Arabidopsis thaliana OFUT15 (O-fucosyltransferase 15)

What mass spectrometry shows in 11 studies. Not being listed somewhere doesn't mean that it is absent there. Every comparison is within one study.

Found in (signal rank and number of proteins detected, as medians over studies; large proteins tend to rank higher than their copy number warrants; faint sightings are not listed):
* embryo [rank 1200 of 1900 (1 study)]
* root [rank 3200 of 7100 (4 studies, 1200 to 4300)]
* seed [rank 3500 of 7800 (1 study)]
* whole plant [rank 4600 of 10000 (1 study)]
* seedling [rank 4500 of 6800 (1 study)]

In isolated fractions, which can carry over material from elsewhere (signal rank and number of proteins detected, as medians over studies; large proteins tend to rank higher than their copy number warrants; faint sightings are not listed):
* seed, monosomes [rank 1300 of 6300 (1 study)]

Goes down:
* imbibed (48 h) vs after-ripened seeds, monosomal fraction — seeds of Arabidopsis thaliana accession Cvi-0 — 3.2x (n=3)
* Cvi-0 vs Col-0, imbibed seeds, polysomal fraction — seeds of Arabidopsis thaliana accession Cvi-0 vs seeds of Arabidopsis thaliana accession Col-0 — 5.7x (n=3)
* var1-1 mutant vs wild type, under cold stress at 12 °C — whole Arabidopsis thaliana plants — 3x (n=3)
* carbon starvation vs control with carbon, in atg5 knockout — Arabidopsis thaliana plants — 1.9x (n=4)